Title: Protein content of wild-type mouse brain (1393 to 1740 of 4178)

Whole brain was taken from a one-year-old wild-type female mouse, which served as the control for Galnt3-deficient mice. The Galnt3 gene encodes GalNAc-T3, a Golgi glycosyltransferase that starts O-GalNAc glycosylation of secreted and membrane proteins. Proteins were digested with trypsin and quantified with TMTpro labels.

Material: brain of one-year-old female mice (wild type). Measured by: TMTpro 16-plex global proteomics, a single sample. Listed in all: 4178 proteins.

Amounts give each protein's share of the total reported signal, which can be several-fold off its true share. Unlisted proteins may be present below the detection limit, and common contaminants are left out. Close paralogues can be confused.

1393. Oplah, 5-oxoprolinase [110 ppm]
1394. Capza1, F-actin-capping protein subunit alpha-1 [110 ppm]
1395. Acyp2, Acylphosphatase-2 [110 ppm]
1396. Rhot1, Mitochondrial Rho GTPase 1 [110 ppm]
1397. Agk, Acylglycerol kinase, mitochondrial [110 ppm]
1398. Stxbp3, Syntaxin-binding protein 3 [110 ppm]
1399. Nisch, Nischarin [110 ppm]
1400. Th, Tyrosine 3-monooxygenase [110 ppm]
1401. Camk4, Calcium/calmodulin-dependent protein kinase type IV [110 ppm]
1402. Fam114a2, Protein FAM114A2 [110 ppm]
1403. Armc10, Armadillo repeat-containing protein 10 [110 ppm]
1404. Nudt2, Bis(5'-nucleosyl)-tetraphosphatase [asymmetrical] [110 ppm]
1405. Smc3, Structural maintenance of chromosomes protein 3 [110 ppm]
1406. Gdap1, Ganglioside-induced differentiation-associated protein 1 [110 ppm]
1407. Cul4a, Cullin-4A [110 ppm]
1408. Sbf1, Myotubularin-related protein 5 [110 ppm]
1409. Dnaja3, DnaJ homolog subfamily A member 3, mitochondrial [110 ppm]
1410. Acsl5, Long-chain-fatty-acid--CoA ligase 5 [110 ppm]
1411. Acad8, Isobutyryl-CoA dehydrogenase, mitochondrial [110 ppm]
1412. Picalm, Phosphatidylinositol-binding clathrin assembly protein [110 ppm]
1413. Hapln2, Hyaluronan and proteoglycan link protein 2 [110 ppm]
1414. Nans, N-acetylneuraminate-9-phosphate synthase [110 ppm]
1415. Scrn3, Secernin-3 [110 ppm]
1416. Nmt1, Glycylpeptide N-tetradecanoyltransferase 1 [110 ppm]
1417. Tcof1, Treacle protein [110 ppm]
1418. Psmd5, 26S proteasome non-ATPase regulatory subunit 5 [110 ppm]
1419. Mat2b, Methionine adenosyltransferase 2 subunit beta [110 ppm]
1420. Cbr3, Carbonyl reductase [NADPH] 3 [110 ppm]
1421. Exoc8, Exocyst complex component 8 [110 ppm]
1422. Eif3i, Eukaryotic translation initiation factor 3 subunit I [110 ppm]
1423. Scg2, Secretogranin-2 [110 ppm]
1424. Cyb5b, Cytochrome b5 type B [110 ppm]
1425. Capn1, Calpain-1 catalytic subunit [110 ppm]
1426. Tfam, Transcription factor A, mitochondrial [110 ppm]
1427. Specc1, Cytospin-B [110 ppm]
1428. Blvra, Biliverdin reductase A [110 ppm]
1429. Ptbp2, Polypyrimidine tract-binding protein 2 [110 ppm]
1430. Arcn1, Coatomer subunit delta [110 ppm]
1431. Rps15a, Small ribosomal subunit protein uS8 [110 ppm]
1432. Plcxd3, PI-PLC X domain-containing protein 3 [110 ppm]
1433. Nt5c3a, Cytosolic 5'-nucleotidase 3A [100 ppm]
1434. Timm50, Mitochondrial import inner membrane translocase subunit TIM50 [100 ppm]
1435. Fahd1, Oxaloacetate tautomerase FAHD1, mitochondrial [100 ppm]
1436. Rwdd1, RWD domain-containing protein 1 [100 ppm]
1437. Rpl21, Large ribosomal subunit protein eL21 [100 ppm]
1438. Mink1, Misshapen-like kinase 1 [100 ppm]
1439. Pls1, Plastin-1 [100 ppm]
1440. Srsf4, Serine/arginine-rich splicing factor 4 [100 ppm]
1441. Snph, Syntaphilin [100 ppm]
1442. Fam162a, Protein FAM162A [100 ppm]
1443. Inpp4a, Inositol polyphosphate-4-phosphatase type I A [100 ppm]
1444. Lsm12, Protein LSM12 [100 ppm]
1445. Dusp3, Dual specificity protein phosphatase 3 [100 ppm]
1446. Mdp1, Magnesium-dependent phosphatase 1 [100 ppm]
1447. Sqor, Sulfide:quinone oxidoreductase, mitochondrial [100 ppm]
1448. Fundc2, FUN14 domain-containing protein 2 [100 ppm]
1449. Agfg1, Arf-GAP domain and FG repeat-containing protein 1 [100 ppm]
1450. Ufm1, Ubiquitin-fold modifier 1 [100 ppm]
1451. Osbp, Oxysterol-binding protein 1 [100 ppm]
1452. Mtnd1, NADH-ubiquinone oxidoreductase chain 1 [100 ppm]
1453. Scpep1, Retinoid-inducible serine carboxypeptidase [100 ppm]
1454. Gucy1a1, Guanylate cyclase soluble subunit alpha-1 [100 ppm]
1455. Hnrnpll, Heterogeneous nuclear ribonucleoprotein L-like [100 ppm]
1456. Uchl3, Ubiquitin carboxyl-terminal hydrolase isozyme L3 [100 ppm]
1457. Stx12, Syntaxin-12 [100 ppm]
1458. Ak2, Adenylate kinase 2, mitochondrial [100 ppm]
1459. Icam5, Intercellular adhesion molecule 5 [100 ppm]
1460. Cpne1, Copine-1 [100 ppm]
1461. Gldc, Glycine dehydrogenase (decarboxylating), mitochondrial [100 ppm]
1462. Fgf1, Fibroblast growth factor 1 [100 ppm]
1463. Qars1, Glutamine--tRNA ligase [100 ppm]
1464. Dync1i1, Cytoplasmic dynein 1 intermediate chain 1 [100 ppm]
1465. Ptpn23, Tyrosine-protein phosphatase non-receptor type 23 [100 ppm]
1466. Jmjd6, Bifunctional arginine demethylase and lysyl-hydroxylase JMJD6 [100 ppm]
1467. Scfd1, Sec1 family domain-containing protein 1 [100 ppm]
1468. Ctnnd1, Catenin delta-1 [100 ppm]
1469. Slc7a8, Large neutral amino acids transporter small subunit 2 [100 ppm]
1470. Mtx1, Metaxin-1 [100 ppm]
1471. Ppm1f, Protein phosphatase 1F [100 ppm]
1472. Gga3, ADP-ribosylation factor-binding protein GGA3 [100 ppm]
1473. Asph, Aspartyl/asparaginyl beta-hydroxylase [100 ppm]
1474. Gclm, Glutamate--cysteine ligase regulatory subunit [100 ppm]
1475. Coq8a, Atypical kinase COQ8A, mitochondrial [100 ppm]
1476. Eif3j2, Eukaryotic translation initiation factor 3 subunit J-B [100 ppm]
1477. Atox1, Copper transport protein ATOX1 [100 ppm]
1478. Dnajb6, DnaJ homolog subfamily B member 6 [99 ppm]
1479. Ndufb3, NADH dehydrogenase [ubiquinone] 1 beta subcomplex subunit 3 [99 ppm]
1480. Pin1, Peptidyl-prolyl cis-trans isomerase NIMA-interacting 1 [99 ppm]
1481. Dynll1, Dynein light chain 1, cytoplasmic [99 ppm]
1482. Tmpo, Lamina-associated polypeptide 2, isoforms alpha/zeta [99 ppm]
1483. Gspt1, Eukaryotic peptide chain release factor GTP-binding subunit ERF3A [99 ppm]
1484. Akr1b7, Aldo-keto reductase family 1 member B7 [99 ppm]
1485. Stoml2, Stomatin-like protein 2, mitochondrial [99 ppm]
1486. Timm9, Mitochondrial import inner membrane translocase subunit Tim9 [99 ppm]
1487. Rmdn3, Regulator of microtubule dynamics protein 3 [99 ppm]
1488. Git1, ARF GTPase-activating protein GIT1 [99 ppm]
1489. Rtcb, RNA-splicing ligase RtcB homolog [98 ppm]
1490. Acad10, Acyl-CoA dehydrogenase family member 10 [98 ppm]
1491. Bpgm, Bisphosphoglycerate mutase [98 ppm]
1492. Snx12, Sorting nexin-12 [98 ppm]
1493. Usp15, Ubiquitin carboxyl-terminal hydrolase 15 [98 ppm]
1494. Lxn, Latexin [98 ppm]
1495. Vps26a, Vacuolar protein sorting-associated protein 26A [98 ppm]
1496. Eif3e, Eukaryotic translation initiation factor 3 subunit E [98 ppm]
1497. Gna11, Guanine nucleotide-binding protein subunit alpha-11 [97 ppm]
1498. Pitpnm1, Membrane-associated phosphatidylinositol transfer protein 1 [97 ppm]
1499. Anp32e, Acidic leucine-rich nuclear phosphoprotein 32 family member E [97 ppm]
1500. Rab3b, Ras-related protein Rab-3B [97 ppm]
1501. Bcl2l13, Bcl-2-like protein 13 [97 ppm]
1502. Atp5mf, ATP synthase F(0) complex subunit f, mitochondrial [97 ppm]
1503. Ndufa11, NADH dehydrogenase [ubiquinone] 1 alpha subcomplex subunit 11 [97 ppm]
1504. As3mt, Arsenite methyltransferase [97 ppm]
1505. Uqcr10, Cytochrome b-c1 complex subunit 9 [97 ppm]
1506. Mtdh, Protein LYRIC [96 ppm]
1507. Srrt, Serrate RNA effector molecule homolog [96 ppm]
1508. Tfrc, Transferrin receptor protein 1 [96 ppm]
1509. Ca1, Carbonic anhydrase 1 [96 ppm]
1510. Farp1, FERM, ARHGEF and pleckstrin domain-containing protein 1 [96 ppm]
1511. Faah, Fatty-acid amide hydrolase 1 [96 ppm]
1512. Zmpste24, CAAX prenyl protease 1 homolog [96 ppm]
1513. Rps8, Small ribosomal subunit protein eS8 [96 ppm]
1514. Timm8a1, Mitochondrial import inner membrane translocase subunit Tim8 A [96 ppm]
1515. Dlg2, Disks large homolog 2 [96 ppm]
1516. Sae1, SUMO-activating enzyme subunit 1 [96 ppm]
1517. Prph, Peripherin [96 ppm]
1518. Apoo, MICOS complex subunit Mic26 [96 ppm]
1519. Slmap, Sarcolemmal membrane-associated protein [95 ppm]
1520. Prkca, Protein kinase C alpha type [95 ppm]
1521. Map7d1, MAP7 domain-containing protein 1 [95 ppm]
1522. Eif3f, Eukaryotic translation initiation factor 3 subunit F [95 ppm]
1523. Actr3b, Actin-related protein 3B [95 ppm]
1524. Serpina1b, Alpha-1-antitrypsin 1-2 [95 ppm]
1525. Clasp1, CLIP-associating protein 1 [95 ppm]
1526. Cisd3, CDGSH iron-sulfur domain-containing protein 3, mitochondrial [95 ppm]
1527. Txndc17, Thioredoxin domain-containing protein 17 [94 ppm]
1528. Ckap4, Cytoskeleton-associated protein 4 [94 ppm]
1529. Atp2a3, Sarcoplasmic/endoplasmic reticulum calcium ATPase 3 [94 ppm]
1530. Mpst, 3-mercaptopyruvate sulfurtransferase [94 ppm]
1531. Atl2, Atlastin-2 [94 ppm]
1532. Ppp6r3, Serine/threonine-protein phosphatase 6 regulatory subunit 3 [94 ppm]
1533. Ampd2, AMP deaminase 2 [94 ppm]
1534. Timm10, Mitochondrial import inner membrane translocase subunit Tim10 [94 ppm]
1535. Btf3, Transcription factor BTF3 [94 ppm]
1536. Crkl, Crk-like protein [94 ppm]
1537. Ap3b2, AP-3 complex subunit beta-2 [94 ppm]
1538. Rasal1, RasGAP-activating-like protein 1 [94 ppm]
1539. Rp2, Protein XRP2 [93 ppm]
1540. Appl1, DCC-interacting protein 13-alpha [93 ppm]
1541. Tsfm, Elongation factor Ts, mitochondrial [93 ppm]
1542. Cast, Calpastatin [93 ppm]
1543. Gcdh, Glutaryl-CoA dehydrogenase, mitochondrial [93 ppm]
1544. Wbp2, WW domain-binding protein 2 [93 ppm]
1545. Slc6a17, Sodium-dependent neutral amino acid transporter SLC6A17 [93 ppm]
1546. Rpl11, Large ribosomal subunit protein uL5 [93 ppm]
1547. Plcg1, 1-phosphatidylinositol 4,5-bisphosphate phosphodiesterase gamma-1 [93 ppm]
1548. Ddah2, Putative hydrolase DDAH2 [93 ppm]
1549. Kbtbd11, Kelch repeat and BTB domain-containing protein 11 [93 ppm]
1550. Pip4k2a, Phosphatidylinositol 5-phosphate 4-kinase type-2 alpha [93 ppm]
1551. Mark3, MAP/microtubule affinity-regulating kinase 3 [92 ppm]
1552. Fermt3, Fermitin family homolog 3 [92 ppm]
1553. Cpt1a, Carnitine O-palmitoyltransferase 1, liver isoform [92 ppm]
1554. Rpl26, Large ribosomal subunit protein uL24 [92 ppm]
1555. Srr, Serine racemase [92 ppm]
1556. Rnf14, E3 ubiquitin-protein ligase RNF14 [92 ppm]
1557. Uchl5, Ubiquitin carboxyl-terminal hydrolase isozyme L5 [92 ppm]
1558. Apmap, Adipocyte plasma membrane-associated protein [92 ppm]
1559. Pipox, Peroxisomal sarcosine oxidase [92 ppm]
1560. Thumpd1, THUMP domain-containing protein 1 [92 ppm]
1561. Pip4k2c, Phosphatidylinositol 5-phosphate 4-kinase type-2 gamma [92 ppm]
1562. F2, Prothrombin [92 ppm]
1563. Folh1, Glutamate carboxypeptidase 2 [92 ppm]
1564. Ppt1, Palmitoyl-protein thioesterase 1 [92 ppm]
1565. Mlec, Malectin [91 ppm]
1566. Stk39, STE20/SPS1-related proline-alanine-rich protein kinase [91 ppm]
1567. Sdr39u1, Epimerase family protein SDR39U1 [91 ppm]
1568. Guk1, Guanylate kinase [91 ppm]
1569. Hycc2, Hyccin 2 [91 ppm]
1570. Nqo1, NAD(P)H dehydrogenase [quinone] 1 [91 ppm]
1571. Cadm4, Cell adhesion molecule 4 [91 ppm]
1572. Nrdc, Nardilysin [91 ppm]
1573. Rpl7a, Large ribosomal subunit protein eL8 [91 ppm]
1574. Pcp4l1, Purkinje cell protein 4-like protein 1 [90 ppm]
1575. Esyt2, Extended synaptotagmin-2 [90 ppm]
1576. Ablim2, Actin-binding LIM protein 2 [90 ppm]
1577. Dtna, Dystrobrevin alpha [90 ppm]
1578. Vbp1, Prefoldin subunit 3 [90 ppm]
1579. Cd81, CD81 antigen [90 ppm]
1580. Upf1, Regulator of nonsense transcripts 1 [90 ppm]
1581. Diaph1, Protein diaphanous homolog 1 [90 ppm]
1582. H1-4, Histone H1.4 [90 ppm]
1583. Cd9, CD9 antigen [89 ppm]
1584. Asns, Asparagine synthetase [glutamine-hydrolyzing] [89 ppm]
1585. Gabbr2, Gamma-aminobutyric acid type B receptor subunit 2 [89 ppm]
1586. Puf60, Poly(U)-binding-splicing factor PUF60 [89 ppm]
1587. Lrba, Lipopolysaccharide-responsive and beige-like anchor protein [89 ppm]
1588. Armt1, Damage-control phosphatase ARMT1 [89 ppm]
1589. Erp44, Endoplasmic reticulum resident protein 44 [89 ppm]
1590. Mapre1, Microtubule-associated protein RP/EB family member 1 [89 ppm]
1591. Ttyh1, Protein tweety homolog 1 [89 ppm]
1592. Gga1, ADP-ribosylation factor-binding protein GGA1 [89 ppm]
1593. Lama4, Laminin subunit alpha-4 [88 ppm]
1594. Ptgr2, Prostaglandin reductase 2 [88 ppm]
1595. Slc30a9, Proton-coupled zinc antiporter SLC30A9, mitochondrial [88 ppm]
1596. Rps25, Small ribosomal subunit protein eS25 [88 ppm]
1597. Dock10, Dedicator of cytokinesis protein 10 [88 ppm]
1598. Uba6, Ubiquitin-like modifier-activating enzyme 6 [88 ppm]
1599. Hsd17b8, (3R)-3-hydroxyacyl-CoA dehydrogenase [88 ppm]
1600. Bcl2l1, Bcl-2-like protein 1 [88 ppm]
1601. Slc6a1, Sodium- and chloride-dependent GABA transporter 1 [88 ppm]
1602. Sv2c, Synaptic vesicle glycoprotein 2C [87 ppm]
1603. Fabp7, Fatty acid-binding protein, brain [87 ppm]
1604. Cars1, Cysteine--tRNA ligase, cytoplasmic [87 ppm]
1605. Nfu1, NFU1 iron-sulfur cluster scaffold homolog, mitochondrial [87 ppm]
1606. Rps17, Small ribosomal subunit protein eS17 [87 ppm]
1607. Arhgap26, Rho GTPase-activating protein 26 [87 ppm]
1608. Mri1, Methylthioribose-1-phosphate isomerase [87 ppm]
1609. Apba1, Amyloid-beta A4 precursor protein-binding family A member 1 [87 ppm]
1610. Hsdl2, Hydroxysteroid dehydrogenase-like protein 2 [87 ppm]
1611. Pfdn1, Prefoldin subunit 1 [86 ppm]
1612. Armc1, Armadillo repeat-containing protein 1 [86 ppm]
1613. Nfs1, Cysteine desulfurase [86 ppm]
1614. Hgs, Hepatocyte growth factor-regulated tyrosine kinase substrate [86 ppm]
1615. Msra, Mitochondrial peptide methionine sulfoxide reductase [86 ppm]
1616. Cep170, Centrosomal protein of 170 kDa [86 ppm]
1617. Iscu, Iron-sulfur cluster assembly enzyme ISCU [86 ppm]
1618. Dhrs4, Dehydrogenase/reductase SDR family member 4 [86 ppm]
1619. Spag9, C-Jun-amino-terminal kinase-interacting protein 4 [86 ppm]
1620. Tpmt, Thiopurine S-methyltransferase [85 ppm]
1621. Cav1, Caveolin-1 [85 ppm]
1622. Ankfy1, Rabankyrin-5 [85 ppm]
1623. Ptk2, Focal adhesion kinase 1 [85 ppm]
1624. Rpl6, Large ribosomal subunit protein eL6 [85 ppm]
1625. Serinc1, Serine incorporator 1 [85 ppm]
1626. Ptma, Prothymosin alpha [85 ppm]
1627. Vps26b, Vacuolar protein sorting-associated protein 26B [85 ppm]
1628. M6pr, Cation-dependent mannose-6-phosphate receptor [85 ppm]
1629. Mt1, Metallothionein-1 [85 ppm]
1630. Pdcd6, Programmed cell death protein 6 [85 ppm]
1631. Pacsin2, Protein kinase C and casein kinase substrate in neurons protein 2 [84 ppm]
1632. Bcam, Basal cell adhesion molecule [84 ppm]
1633. Rps24, Small ribosomal subunit protein eS24 [84 ppm]
1634. Dhdh, Trans-1,2-dihydrobenzene-1,2-diol dehydrogenase [84 ppm]
1635. Rpl38, Large ribosomal subunit protein eL38 [84 ppm]
1636. Ogn, Mimecan [84 ppm]
1637. Cops6, COP9 signalosome complex subunit 6 [84 ppm]
1638. Cntn2, Contactin-2 [84 ppm]
1639. Ppl, Periplakin [84 ppm]
1640. Sh3kbp1, SH3 domain-containing kinase-binding protein 1 [84 ppm]
1641. Prkag1, 5'-AMP-activated protein kinase subunit gamma-1 [84 ppm]
1642. Pde10a, cAMP and cAMP-inhibited cGMP 3',5'-cyclic phosphodiesterase 10A [84 ppm]
1643. Tra2b, Transformer-2 protein homolog beta [84 ppm]
1644. Psmd7, 26S proteasome non-ATPase regulatory subunit 7 [83 ppm]
1645. Rpl27a, Large ribosomal subunit protein uL15 [83 ppm]
1646. Jup, Junction plakoglobin [83 ppm]
1647. Serpinh1, Serpin H1 [83 ppm]
1648. Papss2, Bifunctional 3'-phosphoadenosine 5'-phosphosulfate synthase 2 [83 ppm]
1649. RtcA, RNA 3'-terminal phosphate cyclase [83 ppm]
1650. Sms, Spermine synthase [83 ppm]
1651. Enoph1, Enolase-phosphatase E1 [83 ppm]
1652. Slc25a20, Mitochondrial carnitine/acylcarnitine carrier protein [83 ppm]
1653. Gabrg2, Gamma-aminobutyric acid receptor subunit gamma-2 [83 ppm]
1654. Reep5, Receptor expression-enhancing protein 5 [83 ppm]
1655. Psmb7, Proteasome subunit beta type-7 [83 ppm]
1656. Ist1, IST1 homolog [83 ppm]
1657. Farsa, Phenylalanine--tRNA ligase alpha subunit [83 ppm]
1658. Stk24, Serine/threonine-protein kinase 24 [82 ppm]
1659. Hk2, Hexokinase-2 [82 ppm]
1660. Cpox, Oxygen-dependent coproporphyrinogen-III oxidase, mitochondrial [82 ppm]
1661. Prodh, Proline dehydrogenase 1, mitochondrial [82 ppm]
1662. Hspb1, Heat shock protein beta-1 [82 ppm]
1663. Arfgap2, ADP-ribosylation factor GTPase-activating protein 2 [82 ppm]
1664. Uba5, Ubiquitin-like modifier-activating enzyme 5 [82 ppm]
1665. Mt-Cyb, Cytochrome b [82 ppm]
1666. Osbpl1a, Oxysterol-binding protein-related protein 1 [82 ppm]
1667. Pacs1, Phosphofurin acidic cluster sorting protein 1 [82 ppm]
1668. Cyp46a1, Cholesterol 24-hydroxylase [82 ppm]
1669. Pcnp, PEST proteolytic signal-containing nuclear protein [82 ppm]
1670. Ptges2, Prostaglandin E synthase 2 [81 ppm]
1671. Rbmxl1, RNA binding motif protein, X-linked-like-1 [81 ppm]
1672. Sumo2, Small ubiquitin-related modifier 2 [81 ppm]
1673. Sarnp, SAP domain-containing ribonucleoprotein [81 ppm]
1674. Rab5b, Ras-related protein Rab-5B [81 ppm]
1675. C4b, Complement C4-B [81 ppm]
1676. Ggct, Gamma-glutamylcyclotransferase [81 ppm]
1677. Eif3b, Eukaryotic translation initiation factor 3 subunit B [81 ppm]
1678. Clpp, ATP-dependent Clp protease proteolytic subunit, mitochondrial [81 ppm]
1679. Akt1, RAC-alpha serine/threonine-protein kinase [81 ppm]
1680. Pcyox1, Prenylcysteine oxidase 1 [81 ppm]
1681. Psmd14, 26S proteasome non-ATPase regulatory subunit 14 [81 ppm]
1682. Dhrs1, Dehydrogenase/reductase SDR family member 1 [80 ppm]
1683. Huwe1, E3 ubiquitin-protein ligase HUWE1 [80 ppm]
1684. Sipa1l1, Signal-induced proliferation-associated 1-like protein 1 [80 ppm]
1685. Lypla2, Acyl-protein thioesterase 2 [80 ppm]
1686. Chmp5, Charged multivesicular body protein 5 [80 ppm]
1687. Gaa, Lysosomal alpha-glucosidase [80 ppm]
1688. Htt, Huntingtin [80 ppm]
1689. Bckdha, 2-oxoisovalerate dehydrogenase subunit alpha, mitochondrial [80 ppm]
1690. Calu, Calumenin [80 ppm]
1691. Eif4a3, Eukaryotic initiation factor 4A-III [80 ppm]
1692. Pitrm1, Presequence protease, mitochondrial [80 ppm]
1693. Rps21, Small ribosomal subunit protein eS21 [80 ppm]
1694. Mapk9, Mitogen-activated protein kinase 9 [80 ppm]
1695. Mrps27, Small ribosomal subunit protein mS27 [80 ppm]
1696. H2az2, Histone H2A.V [80 ppm]
1697. Cmpk2, UMP-CMP kinase 2, mitochondrial [80 ppm]
1698. Htra2, Serine protease HTRA2, mitochondrial [80 ppm]
1699. Gng4, Guanine nucleotide-binding protein G(I)/G(S)/G(O) subunit gamma-4 [79 ppm]
1700. Timm13, Mitochondrial import inner membrane translocase subunit Tim13 [79 ppm]
1701. Homer3, Homer protein homolog 3 [79 ppm]
1702. Ppm1g, Protein phosphatase 1G [79 ppm]
1703. Ide, Insulin-degrading enzyme [79 ppm]
1704. Rps11, Small ribosomal subunit protein uS17 [79 ppm]
1705. Czib, CXXC motif containing zinc binding protein [79 ppm]
1706. Cacna2d2, Voltage-dependent calcium channel subunit alpha-2/delta-2 [79 ppm]
1707. Dnajc11, DnaJ homolog subfamily C member 11 [79 ppm]
1708. Os9, Protein OS-9 [78 ppm]
1709. Emc1, ER membrane protein complex subunit 1 [78 ppm]
1710. Hcfc1, Host cell factor 1 [78 ppm]
1711. Pld3, 5'-3' exonuclease PLD3 [78 ppm]
1712. Rabgap1, Rab GTPase-activating protein 1 [78 ppm]
1713. Itga1, Integrin alpha-1 [78 ppm]
1714. Gnpda1, Glucosamine-6-phosphate deaminase 1 [78 ppm]
1715. Smtn, Smoothelin [78 ppm]
1716. Trappc4, Trafficking protein particle complex subunit 4 [78 ppm]
1717. Ttll12, Tubulin--tyrosine ligase-like protein 12 [78 ppm]
1718. Rpl29, Large ribosomal subunit protein eL29 [78 ppm]
1719. Rpl23a, Large ribosomal subunit protein uL23 [78 ppm]
1720. Arhgef2, Rho guanine nucleotide exchange factor 2 [77 ppm]
1721. Asap1, Arf-GAP with SH3 domain, ANK repeat and PH domain-containing protein 1 [77 ppm]
1722. Rbm3, RNA-binding protein 3 [77 ppm]
1723. Pde1a, Dual specificity calcium/calmodulin-dependent 3',5'-cyclic nucleotide phosphodiesterase 1A [77 ppm]
1724. Clic6, Chloride intracellular channel protein 6 [77 ppm]
1725. Chmp1b1, Charged multivesicular body protein 1B1 [77 ppm]
1726. Pepd, Xaa-Pro dipeptidase [77 ppm]
1727. Smc1a, Structural maintenance of chromosomes protein 1A [77 ppm]
1728. Nploc4, Nuclear protein localization protein 4 homolog [77 ppm]
1729. Kcnc3, Voltage-gated potassium channel KCNC3 [77 ppm]
1730. Atp4a, Potassium-transporting ATPase alpha chain 1 [77 ppm]
1731. Fxr1, RNA-binding protein FXR1 [77 ppm]
1732. Aip, AH receptor-interacting protein [77 ppm]
1733. Coq9, Ubiquinone biosynthesis protein COQ9, mitochondrial [77 ppm]
1734. Lyn, Tyrosine-protein kinase Lyn [77 ppm]
1735. Dnajb4, DnaJ homolog subfamily B member 4 [77 ppm]
1736. Atad1, Outer mitochondrial transmembrane helix translocase [77 ppm]
1737. Agap1, Arf-GAP with GTPase, ANK repeat and PH domain-containing protein 1 [77 ppm]
1738. Vasp, Vasodilator-stimulated phosphoprotein [76 ppm]
1739. Fsd1, Fibronectin type III and SPRY domain-containing protein 1 [76 ppm]
1740. Rpl27, Large ribosomal subunit protein eL27 [76 ppm]